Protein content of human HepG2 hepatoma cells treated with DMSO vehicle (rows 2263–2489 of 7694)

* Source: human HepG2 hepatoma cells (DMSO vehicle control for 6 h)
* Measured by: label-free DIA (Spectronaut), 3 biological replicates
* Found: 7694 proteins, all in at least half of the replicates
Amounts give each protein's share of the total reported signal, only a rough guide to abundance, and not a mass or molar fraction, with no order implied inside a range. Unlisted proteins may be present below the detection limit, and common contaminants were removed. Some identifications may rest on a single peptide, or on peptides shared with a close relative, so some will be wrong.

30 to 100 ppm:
ABCD1; ACSM2B; ACY3; ADAM10; ADD3; ADNP; ADPRS; AGPS; ALCAM; ANAPC7; AP3D1; ARFGAP2; ASAP1; ATAD1; ATP13A1; ATP5F1D; ATP6AP1.
ATP6V1E1; ATP6V1H; BDH2; BMS1; BPHL; BRI3BP; C8orf82; CAAP1; CAPNS1; CARS2; CAST; CCDC124; CD74; CDK11B; CFAP47; CHDH; CLPB.
COA6; COG3; COX6B1; CPSF2; CPSF3; CREB1; CSNK1D; CSTF1; CSTF3; CUL1; CUL3; DBNL; DCTN4; DDX3Y; DDX52; DIS3; DNAJC19.
DNAJC2; DNMT1; DPF2; EIF2B1; ELMOD2; EMC7; ENO3; EPS15L1; EPS8L3; ESF1; ESYT2; ETNK1; EXOSC2; FADS1; FAF1; FASTKD5; FERMT1.
FKBP8; FKBP9; FRRS1; FTH1; GHITM; GLRX; GLT8D1; GOLT1B; GOSR1; GPKOW; GTF2F2; HAAO; HSPA14; HSPA2; HSPB1; KGD4; KHDRBS3.
KIN; KRR1; LCLAT1; LCMT1; LEMD2; LIN28B; LRRC40; LRRFIP2; LSM14A; LSR; M6PR; MAIP1; MAPK14; MBD3; MCAT; MCCC1; MDN1.
ME2; METTL17; MFN2; MMTAG2; MPG; MRPL34; MRPL48; MRPL53; MRPL55; MRPS21; MTRF1; NAA25; NCAPD2; NCAPH; NCBP2; NCEH1; NCKAP1.
NDUFA5; NDUFV2; NGDN; NIFK; NSA2; NT5DC1; NT5DC2; NTMT1; NTPCR; NUDCD2; NUDT4; NUDT8; NUP210; NUP85; OSGEP; PAF1; PAK4.
PAPOLA; PARD6B; PBXIP1; PCM1; PCYT1A; PDCD10; PDPR; PFDN6; PHACTR4; PHPT1; PKN2; PLCH1; PLD3; PPCS; PPIL3; PPM1H; PPP5C.
PPP6C; PPWD1; PRPF3; PRPS2; PTPN11; PTPRK; PUM3; PUS7; QPCTL; RAB5B; RABGAP1; RAP2C; RBBP5; RBM15; RBM4; REXO2; RMND1.
RNF114; RNF40; RPS19BP1; RTF1; RXRA; S100A13; SART1; SCAF4; SCAF8; SEC24B; SERPINA5; SHTN1; SIRT5; SLC30A1; SLC38A10; SLC4A1AP; SMARCB1.
SMCHD1; SPAG9; SREK1; STAT3; STK39; STOM; STRN; SYNGR2; TBC1D13; TBCC; TEX264; TFPI; TGM2; TIGAR; TIMM23; TM7SF2; TMED1.
TMEM109; TMEM165; TMOD3; TMTC3; TRAPPC1; TRIM24; TRRAP; TXNRD1; UBAC2; UBAP2; UBE2V2; UCHL3; UFC1; UTP14A; VARS2; VRK1; WDR59.
WIPF2; YIPF3; YME1L1; YTHDF2; ZNF23; ZRANB2.